Flavobacterium johnsoniae Fjoh_1551, Aminopeptidase N [A5FJN6]

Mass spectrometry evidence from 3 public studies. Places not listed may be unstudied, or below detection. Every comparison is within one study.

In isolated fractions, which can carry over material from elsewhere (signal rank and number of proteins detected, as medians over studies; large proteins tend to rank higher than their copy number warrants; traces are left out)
- cultured cells, membranes	no. 140 of 1700 (2 studies, 96 to 190)
- cultured cells, culture medium	no. 300 of 1200 (1 study)
- cultured cells, outer membrane	no. 370 of 1800 (1 study)
- cultured cells, soluble fraction	no. 430 of 2400 (1 study)